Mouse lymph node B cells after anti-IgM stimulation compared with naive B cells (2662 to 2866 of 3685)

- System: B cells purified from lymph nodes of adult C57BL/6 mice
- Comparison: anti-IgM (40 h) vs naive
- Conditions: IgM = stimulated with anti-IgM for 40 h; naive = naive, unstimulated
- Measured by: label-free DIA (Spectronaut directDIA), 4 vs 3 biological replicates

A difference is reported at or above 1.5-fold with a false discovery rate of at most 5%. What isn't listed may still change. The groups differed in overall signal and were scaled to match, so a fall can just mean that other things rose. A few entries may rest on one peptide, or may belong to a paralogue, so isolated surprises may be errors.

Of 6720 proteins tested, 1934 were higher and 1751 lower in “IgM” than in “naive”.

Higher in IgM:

| Gene | Protein id | Fold change | Same direction in |
| --- | --- | --- | --- |
| Znf106 | O88466 | 2-fold | 4/4 |
| Taf1b | P97358 | 2-fold | 4/4 |
| Pgam1 | Q9DBJ1 | 2-fold | 4/4 |
| Ift22 | Q9DAI2 | 2-fold | 4/4 |
| Mcmbp | Q8R3C0 | 2-fold | 4/4 |
| Upf1 | Q9EPU0 | 2-fold | 4/4 |
| Zpr1 | Q62384 | 2-fold | 4/4 |
| Tprn | A2AI08 | 2-fold | 4/4 |
| Yars2 | Q8BYL4 | 2-fold | 4/4 |
| Tm9sf1 | Q9DBU0 | 2-fold | 4/4 |
| Mtx1 | P47802 | 2-fold | 4/4 |
| Bcor | Q8CGN4 | 2-fold | 4/4 |
| Fhl3 | Q9R059 | 2-fold | 4/4 |
| Ddx49 | Q4FZF3 | 2-fold | 4/4 |
| Rab30 | Q923S9 | 2-fold | 4/4 |
| Afg3l1 | Q920A7 | 2-fold | 4/4 |
| Gadd45gip1 | Q9CR59 | 2-fold | 4/4 |
| Psen1 | P49769 | 2-fold | 3/3 |
| Itgal | P24063 | 2-fold | 4/4 |
| Uba52 | P62984 | 2-fold | 4/4 |
| Rnaseh2a | Q9CWY8 | 2-fold | 4/4 |
| Eif2b1 | Q99LC8 | 2-fold | 4/4 |
| Polr3a | B2RXC6 | 2-fold | 4/4 |
| Pbdc1 | Q9D0B6 | 2-fold | 4/4 |
| Pno1 | Q9CPS7 | 2-fold | 4/4 |
| Pom121 | Q8K3Z9 | 2-fold | 4/4 |
| Dap3 | Q9ER88 | 2-fold | 4/4 |
| Dnajc2 | P54103 | 2-fold | 4/4 |
| Rbm43 | Q99J64 | 2-fold | 3/3 |
| Rnaset2a/Rnaset2b | C0HKG5 | 2-fold | 4/4 |
| Ddx56 | Q9D0R4 | 2-fold | 4/4 |
| Rps23 | P62267 | 2-fold | 4/4 |
| Psap | Q61207 | 2-fold | 4/4 |
| Eif2s3x | Q9Z0N1 | 2-fold | 4/4 |
| Gmps | Q3THK7 | 2-fold | 4/4 |
| Fbxl15 | Q91W61 | 2-fold | 4/4 |
| Cyb561a3 | Q6P1H1 | 2-fold | 4/4 |
| Eif4g3 | Q80XI3 | 2-fold | 4/4 |
| Suv39h1 | O54864 | 2-fold | 4/4 |
| Msh6 | P54276 | 2-fold | 4/4 |
| Rars1 | Q9D0I9 | 2-fold | 4/4 |
| Mrps16 | Q9CPX7 | 2-fold | 4/4 |
| Ltn1 | Q6A009 | 2-fold | 4/4 |
| Arhgef2 | Q60875 | 2-fold | 4/4 |
| Bysl | O54825 | 2-fold | 4/4 |
| Otud4 | B2RRE7 | 2-fold | 4/4 |
| Enoph1 | Q8BGB7 | 2-fold | 4/4 |
| Ppm1e | Q80TL0 | 2-fold | 4/4 |
| Zfand5 | O88878 | 2-fold | 4/4 |
| Pdxdc1 | Q99K01 | 2-fold | 4/4 |
| B3GNT2 | Q9Z222 | 2-fold | 4/4 |
| Dnajc19 | Q9CQV7 | 2-fold | 4/4 |
| Ppp1r14b | Q62084 | 2-fold | 4/4 |
| Syncrip | Q7TMK9 | 2-fold | 4/4 |
| Txnl1 | Q8CDN6 | 2-fold | 4/4 |
| Pcyt1a | P49586 | 2-fold | 4/4 |
| Ddx19a | Q61655 | 2-fold | 4/4 |
| Nemf | Q8CCP0 | 2-fold | 4/4 |
| Stat5b | P42232 | 1.9-fold | 4/4 |
| Rcc1l | Q9CYF5 | 1.9-fold | 4/4 |
| Mars1 | Q68FL6 | 1.9-fold | 4/4 |
| Mpp7 | Q8BVD5 | 1.9-fold | 4/4 |
| Utp14a | Q640M1 | 1.9-fold | 4/4 |
| Jpt1 | P97825 | 1.9-fold | 4/4 |
| Eif3d | O70194 | 1.9-fold | 4/4 |
| Ube2g1 | P62254 | 1.9-fold | 4/4 |
| Efhd2 | Q9D8Y0 | 1.9-fold | 4/4 |
| Stip1 | Q60864 | 1.9-fold | 4/4 |
| Igf2r | Q07113 | 1.9-fold | 4/4 |
| Sugt1 | Q9CX34 | 1.9-fold | 4/4 |
| Psmf1 | Q8BHL8 | 1.9-fold | 4/4 |
| Nfkbie | O54910 | 1.9-fold | 4/4 |
| Eloc | P83940 | 1.9-fold | 4/4 |
| Ywhae | P62259 | 1.9-fold | 4/4 |
| H2-Q8 | P14430 | 1.9-fold | 4/4 |
| Wdr26 | Q8C6G8 | 1.9-fold | 4/4 |
| Cab39 | Q06138 | 1.9-fold | 4/4 |
| Rfc3 | Q8R323 | 1.9-fold | 4/4 |
| Ighg1 | P01868 | 1.9-fold | 4/4 |
| Med22 | Q62276 | 1.9-fold | 4/4 |
| Iqcb1 | Q8BP00 | 1.9-fold | 4/4 |
| Fkbp1a | P26883 | 1.9-fold | 4/4 |
| Trap1 | Q9CQN1 | 1.9-fold | 4/4 |
| Fmr1 | P35922 | 1.9-fold | 4/4 |
| Mrpl21 | Q9D1N9 | 1.9-fold | 4/4 |
| Chd1 | P40201 | 1.9-fold | 4/4 |
| Rpusd2 | Q149F1 | 1.9-fold | 4/4 |
| Mrps30 | Q9D0G0 | 1.9-fold | 4/4 |
| Ubl7 | Q91W67 | 1.9-fold | 4/4 |
| Atxn2l | Q7TQH0 | 1.9-fold | 4/4 |
| Dnajc3 | Q91YW3 | 1.9-fold | 4/4 |
| Carnmt1 | Q80UY1 | 1.9-fold | 4/4 |
| Phgdh | Q61753 | 1.9-fold | 4/4 |
| Sp140 | Q6NSQ5 | 1.9-fold | 4/4 |
| Il1rap | Q61730 | 1.9-fold | 4/4 |
| Impa2 | Q91UZ5 | 1.9-fold | 4/4 |
| Myl12a | Q6ZWQ9 | 1.9-fold | 4/4 |
| Dcun1d5 | Q9CXV9 | 1.9-fold | 4/4 |
| Dusp12 | Q9D0T2 | 1.9-fold | 4/4 |
| Hspa8 | P63017 | 1.9-fold | 4/4 |
| Ptpn18 | Q61152 | 1.9-fold | 4/4 |
| Rab27a | Q9ERI2 | 1.9-fold | 4/4 |

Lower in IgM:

| Gene name | Accession | Fold change | Same direction in |
| --- | --- | --- | --- |
| Tmem230 | Q8CIB6 | 1.9-fold | 4/4 |
| Snx2 | Q9CWK8 | 1.9-fold | 4/4 |
| Hint2 | Q9D0S9 | 1.9-fold | 4/4 |
| Ggct | Q9D7X8 | 1.9-fold | 4/4 |
| P01750 | P01750 | 1.9-fold | 4/4 |
| Cbx3 | P23198 | 1.9-fold | 4/4 |
| Cir1 | Q9DA19 | 1.9-fold | 4/4 |
| P2rx4 | Q9JJX6 | 1.9-fold | 4/4 |
| Pus3 | Q9JI38 | 1.9-fold | 4/4 |
| Wdr11 | Q8K1X1 | 1.9-fold | 4/4 |
| Map3k2 | Q61083 | 1.9-fold | 4/4 |
| Zdhhc20 | Q5Y5T1 | 1.9-fold | 4/4 |
| Ebag9 | Q9D0V7 | 1.9-fold | 4/4 |
| Ripk2 | P58801 | 1.9-fold | 4/4 |
| Celf2 | Q9Z0H4 | 1.9-fold | 4/4 |
| Cmc4 | Q61908 | 1.9-fold | 4/4 |
| Ube2i | P63280 | 1.9-fold | 4/4 |
| Znf148 | Q61624 | 1.9-fold | 4/4 |
| Hcfc1 | Q61191 | 1.9-fold | 4/4 |
| Sp3 | O70494 | 1.9-fold | 4/4 |
| Fam98c | E9PYD1 | 1.9-fold | 4/4 |
| Lin54 | Q571G4 | 1.9-fold | 4/4 |
| Ppp3cc | P48455 | 1.9-fold | 3/3 |
| Grk2 | Q99MK8 | 1.9-fold | 4/4 |
| Brd1 | G5E8P1 | 1.9-fold | 4/4 |
| Hbb-b1 | P02088 | 1.9-fold | 4/4 |
| Pag1 | Q3U1F9 | 1.9-fold | 4/4 |
| Apex1 | P28352 | 1.9-fold | 4/4 |
| Snx6 | Q6P8X1 | 1.9-fold | 4/4 |
| Baz2b | A2AUY4 | 1.9-fold | 4/4 |
| Atp11c | Q9QZW0 | 1.9-fold | 4/4 |
| Mapk7 | Q9WVS8 | 1.9-fold | 4/4 |
| Rabif | Q91X96 | 1.9-fold | 4/4 |
| Brpf1 | B2RRD7 | 1.9-fold | 4/4 |
| Was | P70315 | 1.9-fold | 4/4 |
| Cyfip2 | Q5SQX6 | 1.9-fold | 4/4 |
| Cbl | P22682 | 1.9-fold | 4/4 |
| Angel2 | Q8K1C0 | 1.9-fold | 4/4 |
| Tcea1 | P10711 | 1.9-fold | 4/4 |
| Cactin | Q9CS00 | 1.9-fold | 4/4 |
| Dpf2 | Q61103 | 1.9-fold | 4/4 |
| Nfkbib | Q60778 | 1.9-fold | 4/4 |
| Lyn | P25911 | 1.9-fold | 4/4 |
| Mbd2 | Q9Z2E1 | 1.9-fold | 4/4 |
| Esco1 | Q69Z69 | 1.9-fold | 4/4 |
| Plcb2 | A3KGF7 | 1.9-fold | 4/4 |
| Alkbh5 | Q3TSG4 | 1.9-fold | 4/4 |
| Mpi | Q924M7 | 1.9-fold | 4/4 |
| Nol12 | Q8BG17 | 1.9-fold | 4/4 |
| Adpgk | Q8VDL4 | 1.9-fold | 4/4 |
| Ccar2 | Q8VDP4 | 1.9-fold | 4/4 |
| Cast | P51125 | 1.8-fold | 4/4 |
| Cstf2 | Q8BIQ5 | 1.8-fold | 4/4 |
| Vps39 | Q8R5L3 | 1.8-fold | 4/4 |
| Itch | Q8C863 | 1.8-fold | 4/4 |
| Wdr37 | Q8CBE3 | 1.8-fold | 4/4 |
| Slc25a51 | Q5HZI9 | 1.8-fold | 4/4 |
| Prcc | Q9EQC8 | 1.8-fold | 4/4 |
| Slc15a4 | Q91W98 | 1.8-fold | 4/4 |
| Uros | P51163 | 1.8-fold | 4/4 |
| Kmt2b | O08550 | 1.8-fold | 4/4 |
| Zyx | Q62523 | 1.8-fold | 4/4 |
| Actr10 | Q9QZB7 | 1.8-fold | 4/4 |
| Dido1 | Q8C9B9 | 1.8-fold | 4/4 |
| Hadhb | Q99JY0 | 1.8-fold | 4/4 |
| Vav2 | Q60992 | 1.8-fold | 4/4 |
| Ncoa6 | Q9JL19 | 1.8-fold | 4/4 |
| Kdsr | Q6GV12 | 1.8-fold | 4/4 |
| Vps18 | Q8R307 | 1.8-fold | 4/4 |
| Evi2b | Q8VD58 | 1.8-fold | 4/4 |
| Nop10 | Q9CQS2 | 1.8-fold | 4/4 |
| Mbd1 | Q9Z2E2 | 1.8-fold | 4/4 |
| Dbt | P53395 | 1.8-fold | 4/4 |
| Mlxip | Q2VPU4 | 1.8-fold | 4/4 |
| Mtss1 | Q8R1S4 | 1.8-fold | 4/4 |
| Prrc1 | Q3UPH1 | 1.8-fold | 4/4 |
| Pnp | P23492 | 1.8-fold | 4/4 |
| Bcas3 | Q8CCN5 | 1.8-fold | 4/4 |
| Pafah1b3 | Q61205 | 1.8-fold | 4/4 |
| Elf2 | Q9JHC9 | 1.8-fold | 4/4 |
| Numa1 | E9Q7G0 | 1.8-fold | 4/4 |
| Kmt2a | P55200 | 1.8-fold | 4/4 |
| Rfxap | Q8VCG9 | 1.8-fold | 4/4 |
| Icmt | Q9EQK7 | 1.8-fold | 3/3 |
| Dnm2 | P39054 | 1.8-fold | 4/4 |
| Cradd | O88843 | 1.8-fold | 4/4 |
| Lta4h | P24527 | 1.8-fold | 4/4 |
| Cdk5 | P49615 | 1.8-fold | 4/4 |
| Lactb | Q9EP89 | 1.8-fold | 4/4 |
| Mndal | D0QMC3 | 1.8-fold | 4/4 |
| Ist1 | Q9CX00 | 1.8-fold | 4/4 |
| Bpnt1 | Q9Z0S1 | 1.8-fold | 4/4 |
| Tuba4a | P68368 | 1.8-fold | 4/4 |
| Rnf213 | E9Q555 | 1.8-fold | 4/4 |
| Gabpb1 | Q00420 | 1.8-fold | 4/4 |
| Foxo3 | Q9WVH4 | 1.8-fold | 4/4 |
| Ppp2r5a | Q6PD03 | 1.8-fold | 4/4 |
| Stk3 | Q9JI10 | 1.8-fold | 4/4 |
| Ubr3 | Q5U430 | 1.8-fold | 4/4 |
| Leo1 | Q5XJE5 | 1.8-fold | 4/4 |
| Mob3a | Q8BSU7 | 1.8-fold | 4/4 |
| Trim21 | Q62191 | 1.8-fold | 4/4 |
| Etv3 | Q8R4Z4 | 1.8-fold | 4/4 |